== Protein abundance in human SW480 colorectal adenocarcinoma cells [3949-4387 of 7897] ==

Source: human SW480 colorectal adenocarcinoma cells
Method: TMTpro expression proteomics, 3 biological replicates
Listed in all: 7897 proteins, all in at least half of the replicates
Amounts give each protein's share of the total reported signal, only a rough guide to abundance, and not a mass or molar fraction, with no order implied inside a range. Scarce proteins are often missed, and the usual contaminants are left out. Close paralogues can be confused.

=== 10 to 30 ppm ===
AAGAB
ABCB6
ABCC9
ABI2
ACOX3
ACTR8
AGO1
ALDOC
AMMECR1
ANAPC10
ANAPC2
ANKLE2
AP1S1
AP1S2
AP3M1
APAF1
APLP2
ARFGAP3
ARFGEF1
ARHGAP12
ARHGAP32
ARID1B
ARID4B
ARL2
ARMCX3
ATF1
ATF7
ATG2A
ATL1
ATP11B
ATP13A3
ATP6V1F
ATPAF2
ATRAID
ATXN3
AUH
AVL9
B2M
BAG3
BCS1L
BECN1
BIRC2
BLOC1S1
BLOC1S2
BORCS7
BRD3
BRD7
BUB1B
C11orf68
C1orf52
C2orf49
C5orf22
C8orf82
CADM4
CAMK2G
CANT1
CARMIL1
CASC3
CBLL1
CBX4
CCDC85C
CCNA2
CD276
CD81
CDK7
CDS2
CEP41
CEP43
CFAP36
CGGBP1
CHD1L
CHEK2
CHMP4C
CHN1
CHRAC1
CHST11
CIAO2A
CLCN7
CLN5
CLPP
CNOT4
COBL
COG3
COLGALT2
COMMD8
COMTD1
COPS7B
COQ7
COQ8A
COX15
COX7A2L
CPVL
CREB1
CROCC
CRTAP
CST1
CSTF2T
CTU2
CUTC
CXADR
DAGLB
DAP
DAXX
DBI
DCAKD
DCBLD2
DDHD2
DDX28
DENND6A
DFFB
DGKZ
DHRS11
DHX34
DHX40
DNAJC17
DNAJC21
DNM1
DNTTIP1
DPH2
DPH7
DSN1
DUSP3
DVL2
DYNLL2
DYSF
EHBP1L1
EIF1
ELMO2
ELMOD2
ELOVL5
EMC4
EPB41L5
ERCC3
ERG28
ERGIC2
ESS2
EXOC6
FABP3
FADS1
FAM114A2
FAM210A
FAM76B
FBXL18
FHL1
FKBP14
FKBP7
FMNL2
FYCO1
FYTTD1
GALNS
GALNT6
GAN
GAP43
GHDC
GJB1
GKAP1
GMNN
GNPDA2
GOLGA7
GOLM2
GOLPH3L
GPATCH11
GPN1
GPR107
GTF2A1
GTF2H1
H2AC20
HACL1
HDDC2
HFM1
HIKESHI
HLCS
HOOK3
HPCAL4
HS1BP3
HSF1
HSP90AB4P
ING4
INPP5K
ISG20L2
ITSN1
KATNA1
KATNB1
KCNAB1
KCTD15
KDM5A
KIAA1217
KIF1A
KLF5
KLHL7
KTI12
LAGE3
LAMTOR3
LAMTOR4
LARP4B
LMTK2
LRRC57
LRRC8A
LRSAM1
LYN
LYRM4
LYZ
MACC1
MADD
MAFG
MAP1LC3B
MARVELD2
MAZ
MBLAC2
MCEE
MCM3AP
MDP1
MEAK7
MECR
MED14
MED16
MED29
MED4
MET
METTL14
MGST1
MICOS10
MIEF1
MMTAG2
MOCS2
MOCS3
MON2
MORC3
MRPL30
MRPL51
MRPS10
MRPS16
MRPS18B
MRPS24
MSRA
MTM1
MYCBP
MYL6B
NAA20
NAB2
NAGA
NCOA3
NCSTN
NDUFA2
NDUFAF3
NDUFAF5
NDUFB1
NDUFB4
NDUFB7
NDUFB8
NECTIN2
NF1
NFAT5
NFKBIB
NISCH
NKD1
NOA1
NSMCE1
NSUN6
NT5DC2
NTPCR
NUSAP1
OARD1
OBSL1
ODR4
ORC4
OTUD4
OTUD7B
OXSM
P3H1
PARP2
PARVB
PAXX
PCIF1
PDE4D
PDE4DIP
PDE6D
PDRG1
PDSS2
PDXP
PEX1
PEX3
PIGS
PKP4
PNPO
POLR1F
POLR2F
POLR3G
POP7
PPP1R14B
PPP1R9B
PRAF2
PTAR1
PTP4A2
PTPRA
PTTG1IP
PUS7L
QKI
RAB24
RAB2B
RAB32
RAB39B
RAB3B
RAB4A
RABIF
RABL3
RAD51
RANBP9
RAP1A
RAPH1
RBIS
RBM15B
RBM33
RBM47
RBM5
RBM7
RBMX2
RCOR3
RDH14
RECQL5
REEP4
RER1
RETREG3
RHOB
RHOT1
RIDA
RIOX2
RMND1
RNASET2
RPAP1
RSRC1
SAP130
SAPCD2
SBF1
SCAMP2
SCRN2
SEC14L4
SELENOH
SERPINI1
SETX
SFXN4
SHPK
SLAIN2
SLC1A4
SLC25A19
SLC35A1
SLC38A2
SLC43A3
SLC5A6
SMAD2
SMARCA2
SMG6
SMYD3
SNF8
SNIP1
SNX15
SPAG5
SPANXD
SPDL1
SPG7
SPINDOC
SREK1IP1
SRSF8
SSNA1
STAM2
STEEP1
STRIP1
STX18
SULT1A2
SUN2
SUZ12
TAF10
TAF12
TANGO6
TARBP1
TAX1BP1
TBC1D24
TCF25
TDP2
TDRKH
TFCP2
TGFBRAP1
TMEM11
TMEM165
TMEM192
TMEM223
TMEM245
TMEM263
TMSB10
TOM1L1
TOPBP1
TRAPPC1
TRAPPC2L
TRAPPC5
TRIM26
TRIM27
TRIM65
TRIT1
TRMT1L
TSEN54
TTI2
TUBB2A
UBIAD1
UBP1
UBQLN1
UBR2
UNC119B
UQCC1
URGCP
USF2
USP13
USP4
UXT
VKORC1L1
VPS37A
VPS8
WASHC3
WBP4
WDCP
WDR13
WDR41
WDR45B
WDR73
WDR89
WNK2
WWP2
ZAP70
ZBTB33
ZDHHC20
ZFAND6
ZFC3H1
ZFP91
ZMYM4
ZNF146
ZNF451
ZNF592
ZNF629
ZNG1B
ZNHIT6